## A0A147BUC1 (Ribose-5-phosphate isomerase), Ixodes ricinus

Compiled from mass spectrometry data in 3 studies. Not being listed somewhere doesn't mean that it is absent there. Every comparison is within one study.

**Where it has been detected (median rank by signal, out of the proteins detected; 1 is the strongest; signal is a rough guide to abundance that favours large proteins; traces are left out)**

* midgut | #200 of 820 (3 studies, 170 to 480)

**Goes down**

* two days of feeding vs unfed — midgut of Ixodes ricinus nymphs — 1.7x (n=3)
* fully fed vs unfed — midgut of Ixodes ricinus nymphs — 2.2x (n=3)
* 1 day of feeding vs unfed — midgut of adult female Ixodes ricinus ticks — 2.1x (n=3)
* 3 days of feeding vs unfed — midgut of adult female Ixodes ricinus ticks — 3.2x (n=3)
* 5 days of feeding vs unfed — midgut of adult female Ixodes ricinus ticks — 7.3x (n=3)
* 6 days after detachment vs unfed — midgut of adult female Ixodes ricinus ticks — 4.8x (n=3)
* 11 days after detachment vs unfed — midgut of adult female Ixodes ricinus ticks — 2.9x (n=3)